## Serine-threonine kinase receptor-associated protein (Strap) in Rattus norvegicus

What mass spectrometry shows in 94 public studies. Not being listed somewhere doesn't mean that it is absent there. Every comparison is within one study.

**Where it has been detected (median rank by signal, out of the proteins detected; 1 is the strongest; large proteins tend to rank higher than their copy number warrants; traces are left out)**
heart primordium; rank 490 of 7200 (1 study)
primitive heart tube; rank 590 of 7100 (1 study)
RCS cells; rank 410 of 3400 (1 study)
thymus; rank 460 of 3800 (1 study)
INS-1E cells; rank 600 of 6300 (2 studies, 560 to 630)
INS-1 cells; rank 540 of 5000 (1 study)
PC12 cells; rank 520 of 3600 (3 studies, 94 to 880)
INS-1 832/13 cells; rank 500 of 3200 (1 study)
NR8383 cells; rank 760 of 6000 (1 study)
visual cortex; rank 440 of 1900 (1 study)
spermatocytes; rank 690 of 4300 (1 study)
frontal cortex; rank 800 of 5800 (2 studies, 670 to 940)
neurointermediate lobe of pituitary; rank 940 of 7400 (2 studies, 760 to 1100)
lateral septum; rank 680 of 3800 (1 study)
spermatids; rank 740 of 4200 (1 study)
astrocytes; rank 710 of 3700 (1 study)
medial amygdala; rank 840 of 4500 (1 study)
left atrium; rank 940 of 5600 (1 study)
cortical neurons; rank 730 of 3300 (2 studies, 600 to 860)
right atrium; rank 970 of 5700 (1 study)
cardiomyocytes; rank 760 of 3500 (4 studies, 640 to 1200)
left ventricle; rank 980 of 5400 (1 study)
oligodendrocyte precursor cells; rank 790 of 3400 (1 study)
trigeminal ganglion; rank 950 of 4800 (1 study)
hippocampus; rank 900 of 4200 (10 studies, middle half 860 to 960)
heart ventricle; rank 640 of 2100 (1 study)
right ventricle; rank 1000 of 5300 (1 study)
cardiac fibroblasts; rank 770 of 2800 (1 study)
cardiomyocyte-neuron co-culture; rank 740 of 2500 (1 study)
ovary; rank 750 of 2400 (1 study)
Sertoli cells; rank 1000 of 4400 (1 study)
cultured neuronal cells; rank 1200 of 6300 (1 study)
bone marrow mesenchymal stromal cells; rank 1400 of 7300 (1 study)
spleen; rank 860 of 2600 (1 study)
prostate; rank 1100 of 3900 (1 study)
cerebral cortex; rank 1100 of 3900 (1 study)
testis; rank 940 of 3000 (4 studies, 830 to 1000)
skeletal muscle; rank 890 of 2600 (2 studies, 730 to 1100)
heart; rank 1000 of 3100 (12 studies, middle half 900 to 1700)
cochlea; rank 820 of 2000 (1 study)
lung; rank 1300 of 5100 (3 studies, 960 to 1600)
nucleus accumbens; rank 1400 of 5900 (2 studies, 1100 to 1800)
heart left ventricle; rank 1100 of 3400 (3 studies, 1000 to 1900)
brain; rank 1100 of 3200 (9 studies, middle half 880 to 1200)
spinal cord; rank 1500 of 5500 (4 studies, 1000 to 2100)
medial prefrontal cortex; rank 1400 of 4500 (1 study)
muscle; rank 770 of 1400 (1 study)
neocortex; rank 1200 of 3300 (1 study)
kidney; rank 1400 of 4000 (6 studies, 1100 to 2500)
submandibular gland; rank 1500 of 4700 (1 study)
atrial cardiomyocytes; rank 1500 of 4400 (1 study)
liver; rank 1300 of 3300 (12 studies, middle half 1100 to 1700)
colon; rank 980 of 1800 (1 study)
spinal dorsal horn; rank 960 of 1700 (1 study)
primary hepatocytes; rank 1200 of 2200 (1 study)
kidney tubules; rank 2300 of 5900 (1 study)
glomerulus; rank 2900 of 6200 (1 study)
cerebellum molecular layer; rank 2800 of 5100 (1 study)
cerebellar white matter; rank 2900 of 4900 (1 study)

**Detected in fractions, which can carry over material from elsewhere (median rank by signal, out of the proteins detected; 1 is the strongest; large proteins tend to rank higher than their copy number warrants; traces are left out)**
INS-1E cells, cytoplasm; rank 420 of 6800 (1 study)
neonatal ventricular myocytes, culture medium; rank 150 of 620 (1 study)
frontal cortex, synaptosomes; rank 760 of 6700 (1 study)
cultured neuronal cells, culture medium; rank 570 of 2900 (1 study)
INS-1E cells, nucleus; rank 1200 of 9300 (1 study)
INS-1E cells, membranes; rank 1200 of 9300 (1 study)
liver, microsomes; rank 1000 of 5400 (1 study)
hippocampus, synaptoneurosomes; rank 1000 of 3800 (1 study)

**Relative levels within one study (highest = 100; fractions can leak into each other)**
fractions of INS-1E cells: cytoplasm 100, whole 49, nucleus 30, membranes 25

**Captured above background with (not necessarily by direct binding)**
anti-AKAP2 immunoprecipitations from primary rat cardiac fibroblasts | AKAP2 immunoprecipitation vs control IgG | 3.4-fold (n=3)

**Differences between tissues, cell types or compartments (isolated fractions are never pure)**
Rattus norvegicus INS-1E cells | cytoplasm vs total lysate | 1.6-fold higher (n=3)
Rattus norvegicus INS-1E cells | membrane fraction vs total lysate | 2.4-fold lower (n=3)
Rattus norvegicus INS-1E cells | nucleus vs total lysate | 1.5-fold lower (n=3)
Rattus norvegicus | skeletal muscle vs liver, both fresh frozen | 1.7-fold higher (n=4)
Rattus norvegicus | skeletal muscle vs heart | 2-fold higher (n=8, technical repeats)
Rattus norvegicus | testis vs liver, both fresh frozen | 1.7-fold higher (n=4)
Rattus norvegicus | testis vs liver | 1.6-fold higher (n=3)